**Ureidoglycolate hydrolase (GLYMA_10G184900), Glycine max**

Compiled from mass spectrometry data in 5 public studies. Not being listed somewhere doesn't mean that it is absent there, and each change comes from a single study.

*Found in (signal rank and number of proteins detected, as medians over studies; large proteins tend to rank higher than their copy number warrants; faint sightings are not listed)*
root	#500 of 5500 (1 study)
leaf	#900 of 4500 (2 studies, 880 to 920)
tofu	#500 of 1300 (1 study)
radicle	#780 of 3100 (1 study)

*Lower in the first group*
first trifoliate leaves of soybean (Williams 82) seedlings grown hydroponically; low phosphate vs high phosphate: 1.6× (n=3)